# VIT_08s0007g06190 (TBCC domain-containing protein 1) in Vitis vinifera [F6HLL0]

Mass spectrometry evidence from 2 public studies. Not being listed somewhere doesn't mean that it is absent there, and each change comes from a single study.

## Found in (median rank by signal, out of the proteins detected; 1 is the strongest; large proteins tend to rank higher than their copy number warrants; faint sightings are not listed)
- berry mesocarp | rank 520 of 1400 (1 study)
- young leaf | rank 760 of 2400 (1 study)
- young leaf (Vitis vinifera with Grapevine red blotch virus) | rank 780 of 2400 (1 study)
- leaf petiole (Vitis vinifera with Grapevine red blotch virus) | rank 1100 of 4000 (1 study)
- leaf petiole | rank 1200 of 3900 (1 study)
- leaf (Vitis vinifera with Grapevine red blotch virus) | rank 1700 of 3000 (1 study)
- leaf | rank 1700 of 2900 (1 study)